Drosophila melanogaster Cpr30F Cuticular protein 30F

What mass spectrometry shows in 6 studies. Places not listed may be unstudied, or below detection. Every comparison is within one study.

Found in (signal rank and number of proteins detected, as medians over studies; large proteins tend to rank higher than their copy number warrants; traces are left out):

* head; #740 of 5300 (3 studies, 550 to 2300)
* flight muscle; #800 of 2200 (1 study)

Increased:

* Lsp2 RNAi vs lacZ RNAi control — adult female Drosophila melanogaster at day 4 — 1.6x (n=6)

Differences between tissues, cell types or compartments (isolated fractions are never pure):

* jump muscle vs flight muscle — Drosophila melanogaster — 2x lower (n=2)